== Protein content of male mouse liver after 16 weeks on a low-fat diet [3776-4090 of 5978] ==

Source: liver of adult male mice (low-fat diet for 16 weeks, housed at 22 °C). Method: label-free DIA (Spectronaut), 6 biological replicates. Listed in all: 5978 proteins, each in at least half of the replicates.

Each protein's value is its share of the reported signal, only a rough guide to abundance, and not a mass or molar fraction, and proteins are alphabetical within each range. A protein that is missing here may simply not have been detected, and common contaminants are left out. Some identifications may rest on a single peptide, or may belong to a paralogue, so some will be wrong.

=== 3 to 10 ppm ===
Abca1, Phospholipid-transporting ATPase ABCA1 [P41233]
Abcg5, ATP-binding cassette sub-family G member 5 [Q99PE8]
Ablim3, Actin-binding LIM protein 3 [Q69ZX8]
Acap2, Arf-GAP with coiled-coil, ANK repeat and PH domain-containing protein 2 [Q6ZQK5]
Actr10, Actin-related protein 10 [Q9QZB7]
Adap2, Arf-GAP with dual PH domain-containing protein 2 [Q8R2V5]
Adgre1, Adhesion G protein-coupled receptor E1 [Q61549]
Adipoq, Adiponectin [Q60994]
Adipor2, Adiponectin receptor protein 2 [Q8BQS5]
Adissp, Adipose-secreted signaling protein [Q9D1K7]
Adprh, ADP-ribosylhydrolase ARH1 [P54923]
Afm, Afamin [O89020]
Ago2, Protein argonaute-2 [Q8CJG0]
Ago3, Protein argonaute-3 [Q8CJF9]
Alas2, 5-aminolevulinate synthase, erythroid-specific, mitochondrial [P08680]
Alg12, Dol-P-Man:Man(7)GlcNAc(2)-PP-Dol alpha-1,6-mannosyltransferase [Q8VDB2]
Als2, Alsin [Q920R0]
Amdhd2, N-acetylglucosamine-6-phosphate deacetylase [Q8JZV7]
Amfr, E3 ubiquitin-protein ligase AMFR [Q9R049]
Ang, Angiogenin [P21570]
Ankrd28, Serine/threonine-protein phosphatase 6 regulatory ankyrin repeat subunit A [Q505D1]
Ap5z1, AP-5 complex subunit zeta-1 [Q3U829]
Arfgap3, ADP-ribosylation factor GTPase-activating protein 3 [Q9D8S3]
Arhgap17, Rho GTPase-activating protein 17 [Q3UIA2]
Arrb1, Beta-arrestin-1 [Q8BWG8]
Ascc1, Activating signal cointegrator 1 complex subunit 1 [Q9D8Z1]
Atg4b, Cysteine protease ATG4B [Q8BGE6]
Atrx, Transcriptional regulator ATRX [Q61687]
Atxn10, Ataxin-10 [P28658]
Atxn2, Ataxin-2 [O70305]
Bet1, BET1 homolog [O35623]
Bles03, UPF0696 protein C11orf68 homolog [Q8VD62]
Brcc3, Lys-63-specific deubiquitinase BRCC36 [P46737]
C1ra, Complement C1r-A subcomponent [Q8CG16]
Cad, Multifunctional protein CAD [B2RQC6]
Camk2d, Calcium/calmodulin-dependent protein kinase type II subunit delta [Q6PHZ2]
Ccdc12, Coiled-coil domain-containing protein 12 [Q8R344]
Ccdc9, Coiled-coil domain-containing protein 9 [Q8VC31]
Ccdc93, Coiled-coil domain-containing protein 93 [Q7TQK5]
Cd74, H-2 class II histocompatibility antigen gamma chain [P04441]
Cda, Cytidine deaminase [P56389]
Cdc42ep1, Cdc42 effector protein 1 [Q91W92]
Cdk11b, Cyclin-dependent kinase 11B [P24788]
Cdk9, Cyclin-dependent kinase 9 [Q99J95]
Cdkn1b, Cyclin-dependent kinase inhibitor 1B [P46414]
Cebpb, CCAAT/enhancer-binding protein beta [P28033]
Cfp, Properdin [P11680]
Chchd1, Small ribosomal subunit protein mS37 [Q9CQA6]
Chmp2b, Charged multivesicular body protein 2b [Q8BJF9]
Clock, Circadian locomoter output cycles protein kaput [O08785]
Clptm1l, Lipid scramblase CLPTM1L [Q8BXA5]
Cmc1, COX assembly mitochondrial protein homolog [Q9CPZ8]
Cmtm6, CKLF-like MARVEL transmembrane domain-containing protein 6 [Q9CZ69]
Cnksr2, Connector enhancer of kinase suppressor of ras 2 [Q80YA9]
Cnn2, Calponin-2 [Q08093]
Cnot2, CCR4-NOT transcription complex subunit 2 [Q8C5L3]
Cnp, 2',3'-cyclic-nucleotide 3'-phosphodiesterase [P16330]
Cog4, Conserved oligomeric Golgi complex subunit 4 [Q8R1U1]
Commd10, COMM domain-containing protein 10 [Q8JZY2]
Commd5, COMM domain-containing protein 5 [Q8R395]
Commd9, COMM domain-containing protein 9 [Q8K2Q0]
Copz2, Coatomer subunit zeta-2 [Q9JHH9]
Cox17, Cytochrome c oxidase copper chaperone [P56394]
Cpsf3, Cleavage and polyadenylation specificity factor subunit 3 [Q9QXK7]
Crbn, Protein cereblon [Q8C7D2]
Creb3l3, Cyclic AMP-responsive element-binding protein 3-like protein 3 [Q91XE9]
Cryzl1, Quinone oxidoreductase-like protein 1 [Q921W4]
Csrp2, Cysteine and glycine-rich protein 2 [P97314]
Ctnnbl1, Beta-catenin-like protein 1 [Q9CWL8]
Cttnbp2nl, CTTNBP2 N-terminal-like protein [Q99LJ0]
Cul3, Cullin-3 [Q9JLV5]
Cwc25, Pre-mRNA-splicing factor CWC25 homolog [Q9DBF7]
Cyp20a1, Cytochrome P450 20A1 [Q8BKE6]
Cyp51a1, Lanosterol 14-alpha demethylase [Q8K0C4]
Daam2, Disheveled-associated activator of morphogenesis 2 [Q80U19]
Dctn5, Dynactin subunit 5 [Q9QZB9]
Ddx31, ATP-dependent DNA helicase DDX31 [Q6NZQ2]
Dhodh, Dihydroorotate dehydrogenase (quinone), mitochondrial [O35435]
Dhx58, ATP-dependent RNA helicase DHX58 [Q99J87]
Dis3l2, DIS3-like exonuclease 2 [Q8CI75]
Dnajb6, DnaJ homolog subfamily B member 6 [O54946]
Dnajc5, DnaJ homolog subfamily C member 5 [P60904]
Dtna, Dystrobrevin alpha [Q9D2N4]
Dtnb, Dystrobrevin beta [O70585]
Eef1akmt1, EEF1A lysine methyltransferase 1 [Q9CY45]
Efr3a, Protein EFR3 homolog A [Q8BG67]
Eif2d, Eukaryotic translation initiation factor 2D [Q61211]
Eif4ebp2, Eukaryotic translation initiation factor 4E-binding protein 2 [P70445]
Eipr1, EARP and GARP complex-interacting protein 1 [Q8K0G5]
Elac2, Zinc phosphodiesterase ELAC protein 2 [Q80Y81]
Elp5, Elongator complex protein 5 [Q99L85]
Enpp4, Bis(5'-adenosyl)-triphosphatase enpp4 [Q8BTJ4]
Epm2a, Laforin [Q9WUA5]
Errfi1, ERBB receptor feedback inhibitor 1 [Q99JZ7]
Esyt2, Extended synaptotagmin-2 [Q3TZZ7]
Exoc2, Exocyst complex component 2 [Q9D4H1]
Exoc6, Exocyst complex component 6 [Q8R313]
Exoc7, Exocyst complex component 7 [O35250]
Exosc10, Exosome complex component 10 [P56960]
Exosc4, Exosome complex component RRP41 [Q921I9]
Exosc7, Exosome complex exonuclease RRP42 [Q9D0M0]
Exosc8, Exosome complex component RRP43 [Q9D753]
Exosc9, Exosome complex component RRP45 [Q9JHI7]
F5, Coagulation factor V [O88783]
Fam107b, Protein FAM107B [Q3TGF2]
Fam50a, Protein FAM50A [Q9WV03]
Fam91a1, Protein FAM91A1 [Q3UVG3]
Fars2, Phenylalanine--tRNA ligase, mitochondrial [Q99M01]
Fbxo3, F-box only protein 3 [Q9DC63]
Fen1, Flap endonuclease 1 [P39749]
Fermt3, Fermitin family homolog 3 [Q8K1B8]
Fhip2a, FHF complex subunit HOOK interacting protein 2A [Q8CDM8]
Fn3k, Fructosamine-3-kinase [Q9ER35]
Fnta, Protein farnesyltransferase/geranylgeranyltransferase type-1 subunit alpha [Q61239]
Frg1, Protein FRG1 [P97376]
Gak, Cyclin-G-associated kinase [Q99KY4]
Galc, Galactocerebrosidase [P54818]
Galns, N-acetylgalactosamine-6-sulfatase [Q571E4]
Gatc, Glutamyl-tRNA(Gln) amidotransferase subunit C, mitochondrial [Q8CBY0]
Ghdc, GH3 domain-containing protein [Q99J23]
Gid8, Glucose-induced degradation protein 8 homolog [Q9D7M1]
Gla, Alpha-galactosidase A [P51569]
Golga7, Golgin subfamily A member 7 [Q91W53]
Golph3l, Golgi phosphoprotein 3-like [Q8R088]
Gpat3, Glycerol-3-phosphate acyltransferase 3 [Q8C0N2]
Gpat4, Glycerol-3-phosphate acyltransferase 4 [Q8K2C8]
Gpr180, Integral membrane protein GPR180 [Q8BPS4]
Gpr182, G-protein coupled receptor 182 [P43142]
Gpr89, Golgi pH regulator [Q8BS95]
Gpsm3, G-protein-signaling modulator 3 [Q3U1Z5]
Gramd2b, GRAM domain-containing protein 2B [Q6PEM6]
Gtf2f2, General transcription factor IIF subunit 2 [Q8R0A0]
Gtf2i, General transcription factor II-I [Q9ESZ8]
Gtpbp1, GTP-binding protein 1 [O08582]
Gucy1b1, Guanylate cyclase soluble subunit beta-1 [O54865]
Gvin1, Interferon-induced very large GTPase 1 [Q80SU7]
H2-Q7, H-2 class I histocompatibility antigen, Q7 alpha chain [P14429]
Hars2, Histidine--tRNA ligase, mitochondrial [Q99KK9]
Hdac2, Histone deacetylase 2 [P70288]
Helz2, 3'-5' exoribonuclease HELZ2 [E9QAM5]
Hikeshi, Protein Hikeshi [Q9DD02]
Hspa14, Heat shock 70 kDa protein 14 [Q99M31]
Idi1, Isopentenyl-diphosphate Delta-isomerase 1 [P58044]
Igfbp2, Insulin-like growth factor-binding protein 2 [P47877]
Igfbp4, Insulin-like growth factor-binding protein 4 [P47879]
Ikbkb, Inhibitor of nuclear factor kappa-B kinase subunit beta [O88351]
Inpp5k, Inositol polyphosphate 5-phosphatase K [Q8C5L6]
Ipo8, Importin-8 [Q7TMY7]
Itfg1, T-cell immunomodulatory protein [Q99KW9]
Jund, Transcription factor JunD [P15066]
Kif21a, Kinesin-like protein KIF21A [Q9QXL2]
Kpna4, Importin subunit alpha-3 [O35343]
Lifr, Leukemia inhibitory factor receptor [P42703]
Lipe, Hormone-sensitive lipase [P54310]
Lipt1, Lipoyl amidotransferase LIPT1, mitochondrial [Q8VCM4]
Llph, Protein LLP homolog [Q9D945]
Lman2l, VIP36-like protein [P59481]
Lpgat1, Acyl-CoA:lysophosphatidylglycerol acyltransferase 1 [Q91YX5]
Lrrc7, Leucine-rich repeat-containing protein 7 [Q80TE7]
Lsg1, Large subunit GTPase 1 homolog [Q3UM18]
Maea, E3 ubiquitin-protein transferase MAEA [Q4VC33]
Maged1, Melanoma-associated antigen D1 [Q9QYH6]
Map7d1, MAP7 domain-containing protein 1 [A2AJI0]
Mcam, Cell surface glycoprotein MUC18 [Q8R2Y2]
Med23, Mediator of RNA polymerase II transcription subunit 23 [Q80YQ2]
Mfap1a/Mfap1b, Microfibrillar-associated protein 1A [C0HKD8]
Mgat1, Alpha-1,3-mannosyl-glycoprotein 2-beta-N-acetylglucosaminyltransferase [P27808]
Mgat2, Alpha-1,6-mannosyl-glycoprotein 2-beta-N-acetylglucosaminyltransferase [Q921V5]
Mif4gd, MIF4G domain-containing protein [Q3UBZ5]
Minpp1, Multiple inositol polyphosphate phosphatase 1 [Q9Z2L6]
Mocs1, Molybdenum cofactor biosynthesis protein 1 [Q5RKZ7]
Mpeg1, Macrophage-expressed gene 1 protein [A1L314]
Mrpl32, Large ribosomal subunit protein bL32m [Q9DCI9]
Mrps21, Small ribosomal subunit protein bS21m [P58059]
mt-Nd2, NADH-ubiquinone oxidoreductase chain 2 [P03893]
Mtif3, Translation initiation factor IF-3, mitochondrial [Q9CZD5]
Mycbp2, E3 ubiquitin-protein ligase MYCBP2 [Q7TPH6]
Myo1e, Unconventional myosin-Ie [E9Q634]
Myorg, Myogenesis-regulating glycosidase [Q69ZQ1]
Naa25, N-alpha-acetyltransferase 25, NatB auxiliary subunit [Q8BWZ3]
Nadk, NAD kinase [P58058]
Nadsyn1, Glutamine-dependent NAD(+) synthetase [Q711T7]
Nanp, N-acylneuraminate-9-phosphatase [Q9CPT3]
Nasp, Nuclear autoantigenic sperm protein [Q99MD9]
Ncbp1, Nuclear cap-binding protein subunit 1 [Q3UYV9]
Ncoa5, Nuclear receptor coactivator 5 [Q91W39]
Nek9, Serine/threonine-protein kinase Nek9 [Q8K1R7]
Nfkb1, Nuclear factor NF-kappa-B p105 subunit [P25799]
Npm3, Nucleoplasmin-3 [Q9CPP0]
Nqo1, NAD(P)H dehydrogenase [quinone] 1 [Q64669]
Nr3c2, Mineralocorticoid receptor [Q8VII8]
Nubp1, Cytosolic Fe-S cluster assembly factor NUBP1 [Q9R060]
Nudt14, Uridine diphosphate glucose pyrophosphatase NUDT14 [Q9D142]
Numa1, Nuclear mitotic apparatus protein 1 [E9Q7G0]
Nup210, Nuclear pore membrane glycoprotein 210 [Q9QY81]
Nup62, Nuclear pore glycoprotein p62 [Q63850]
Nup88, Nuclear pore complex protein Nup88 [Q8CEC0]
Os9, Protein OS-9 [Q8K2C7]
Oxr1, Oxidation resistance protein 1 [Q4KMM3]
P18526, Ig heavy chain V region 345
Pafah1b3, Platelet-activating factor acetylhydrolase IB subunit alpha1 [Q61205]
Papola, Poly(A) polymerase alpha [Q61183]
Pard3, Partitioning defective 3 homolog [Q99NH2]
Pdcd2, Programmed cell death protein 2 [P46718]
Pex10, Peroxisome biogenesis factor 10 [B1AUE5]
Pex13, Peroxisomal membrane protein PEX13 [Q9D0K1]
Phaf1, Phagosome assembly factor 1 [Q922R1]
Phka2, Phosphorylase b kinase regulatory subunit alpha, liver isoform [Q8BWJ3]
Phldb2, Pleckstrin homology-like domain family B member 2 [Q8K1N2]
Pip4k2c, Phosphatidylinositol 5-phosphate 4-kinase type-2 gamma [Q91XU3]
Plekha6, Pleckstrin homology domain-containing family A member 6 [Q7TQG1]
Plekha7, Pleckstrin homology domain-containing family A member 7 [Q3UIL6]
Pmvk, Phosphomevalonate kinase [Q9D1G2]
Pnkp, Bifunctional polynucleotide phosphatase/kinase [Q9JLV6]
Pnn, Pinin [O35691]
Ppm1g, Protein phosphatase 1G [Q61074]
Ppme1, Protein phosphatase methylesterase 1 [Q8BVQ5]
Ppp1r2, Protein phosphatase inhibitor 2 [Q9DCL8]
Ppp2r2d, Serine/threonine-protein phosphatase 2A 55 kDa regulatory subunit B delta isoform [Q925E7]
Ppp2r5c, Serine/threonine-protein phosphatase 2A 56 kDa regulatory subunit gamma isoform [Q60996]
Ppp6r3, Serine/threonine-protein phosphatase 6 regulatory subunit 3 [Q922D4]
Prkab1, 5'-AMP-activated protein kinase subunit beta-1 [Q9R078]
Prpf38b, Pre-mRNA-splicing factor 38B [Q80SY5]
Psmd10, 26S proteasome non-ATPase regulatory subunit 10 [Q9Z2X2]
Pstpip2, Proline-serine-threonine phosphatase-interacting protein 2 [Q99M15]
Ptgr1, Prostaglandin reductase 1 [Q91YR9]
Ptprj, Receptor-type tyrosine-protein phosphatase eta [Q64455]
Pus7, Pseudouridylate synthase 7 homolog [Q91VU7]
Pygb, Glycogen phosphorylase, brain form [Q8CI94]
Q6PIU9, Uncharacterized protein FLJ45252 homolog
Q8C3W1, Uncharacterized protein C1orf198 homolog
Rab24, Ras-related protein Rab-24 [P35290]
Rab3gap1, Rab3 GTPase-activating protein catalytic subunit [Q80UJ7]
Rab3gap2, Rab3 GTPase-activating protein non-catalytic subunit [Q8BMG7]
Rabgef1, Rab5 GDP/GTP exchange factor [Q9JM13]
Rabggtb, Geranylgeranyl transferase type-2 subunit beta [P53612]
Rabl6, Rab-like protein 6 [Q5U3K5]
Rae1, mRNA export factor [Q8C570]
Rai14, Ankycorbin [Q9EP71]
Ralgapb, Ral GTPase-activating protein subunit beta [Q8BQZ4]
Ranbp10, Ran-binding protein 10 [Q6VN19]
Rap2c, Ras-related protein Rap-2c [Q8BU31]
Rbmx, RNA-binding motif protein, X chromosome [Q9WV02]
Rel, Proto-oncogene c-Rel [P15307]
Rfc4, Replication factor C subunit 4 [Q99J62]
Rhod, Rho-related GTP-binding protein RhoD [P97348]
Rimoc1, RAB7A-interacting MON1-CCZ1 complex subunit 1 [Q8BR90]
Rnf7, RING-box protein 2 [Q9WTZ1]
Rpa3, Replication protein A 14 kDa subunit [Q9CQ71]
Rras2, Ras-related protein R-Ras2 [P62071]
Rrs1, Ribosome biogenesis regulatory protein homolog [Q9CYH6]
Rxra, Retinoic acid receptor RXR-alpha [P28700]
Safb2, Scaffold attachment factor B2 [Q80YR5]
Sart3, Spliceosome associated factor 3, U4/U6 recycling protein [Q9JLI8]
Sdc4, Syndecan-4 [O35988]
Selenos, Selenoprotein S [Q9BCZ4]
Septin6, Septin-6 [Q9R1T4]
Sidt2, SID1 transmembrane family member 2 [Q8CIF6]
Sil1, Nucleotide exchange factor SIL1 [Q9EPK6]
Slc1a2, Excitatory amino acid transporter 2 [P43006]
Slc22a7, Solute carrier family 22 member 7 [Q91WU2]
Slc27a4, Long-chain fatty acid transport protein 4 [Q91VE0]
Slc35f6, Solute carrier family 35 member F6 [Q8VE96]
Slc43a3, Equilibrative nucleobase transporter 1 [A2AVZ9]
Slc47a1, Multidrug and toxin extrusion protein 1 [Q8K0H1]
Sltm, SAFB-like transcription modulator [Q8CH25]
Smap1, Stromal membrane-associated protein 1 [Q91VZ6]
Smarca5, SWI/SNF-related matrix-associated actin-dependent regulator of chromatin subfamily A member 5 [Q91ZW3]
Smyd5, Protein-lysine N-trimethyltransferase SMYD5 [Q3TYX3]
Snapin, SNARE-associated protein Snapin [Q9Z266]
Snx18, Sorting nexin-18 [Q91ZR2]
Sod3, Extracellular superoxide dismutase [Cu-Zn] [O09164]
Sp100, Nuclear autoantigen Sp-100 [O35892]
Spart, Spartin [Q8R1X6]
Sptlc1, Serine palmitoyltransferase 1 [O35704]
Srsf9, Serine/arginine-rich splicing factor 9 [Q9D0B0]
Stab1, Stabilin-1 [Q8R4Y4]
Strn3, Striatin-3 [Q9ERG2]
Tamm41, Phosphatidate cytidylyltransferase, mitochondrial [Q3TUH1]
Tbc1d10a, TBC1 domain family member 10A [P58802]
Tbc1d5, TBC1 domain family member 5 [Q80XQ2]
Tcerg1, Transcription elongation regulator 1 [Q8CGF7]
Tcf25, Ribosome quality control complex subunit TCF25 [Q8R3L2]
Tcof1, Treacle protein [O08784]
Thumpd3, tRNA (guanine(6)-N(2))-methyltransferase THUMP3 [P97770]
Timm21, Mitochondrial import inner membrane translocase subunit Tim21 [Q8CCM6]
Tmed1, Transmembrane emp24 domain-containing protein 1 [Q3V009]
Tmem82, Transmembrane protein 82 [Q8R115]
Tnrc6b, Trinucleotide repeat-containing gene 6B protein [Q8BKI2]
Tra2a, Transformer-2 protein homolog alpha [Q6PFR5]
Trappc12, Trafficking protein particle complex subunit 12 [Q8K2L8]
Tsnax, Translin-associated protein X [Q9QZE7]
U2surp, U2 snRNP-associated SURP motif-containing protein [Q6NV83]
Ube2v2, Ubiquitin-conjugating enzyme E2 variant 2 [Q9D2M8]
Ube3c, Ubiquitin-protein ligase E3C [Q80U95]
Ubxn8, UBX domain-containing protein 8 [Q9QZ49]
Unc93b1, Protein unc-93 homolog B1 [Q8VCW4]
Uqcc3, Ubiquinol-cytochrome-c reductase complex assembly factor 3 [Q8K2T4]
Use1, Vesicle transport protein USE1 [Q9CQ56]
Usp15, Ubiquitin carboxyl-terminal hydrolase 15 [Q8R5H1]
Vipas39, Spermatogenesis-defective protein 39 homolog [Q8BGQ1]
Vps28, Vacuolar protein sorting-associated protein 28 homolog [Q9D1C8]
Vps37c, Vacuolar protein sorting-associated protein 37C [Q8R105]
Vrk1, Serine/threonine-protein kinase VRK1 [Q80X41]
Washc5, WASH complex subunit 5 [Q8C2E7]
Wdfy2, WD repeat and FYVE domain-containing protein 2 [Q8BUB4]
Wdr13, WD repeat-containing protein 13 [Q91V09]
Wdr45, WD repeat domain phosphoinositide-interacting protein 4 [Q91VM3]
Wdr45b, WD repeat domain phosphoinositide-interacting protein 3 [Q9CR39]
Wdr5, WD repeat-containing protein 5 [P61965]
Wnk1, Serine/threonine-protein kinase WNK1 [P83741]
Yap1, Transcriptional coactivator YAP1 [P46938]
Ybx1, Y-box-binding protein 1 [P62960]
Zbtb20, Zinc finger and BTB domain-containing protein 20 [Q8K0L9]
Zfand2b, AN1-type zinc finger protein 2B [Q91X58]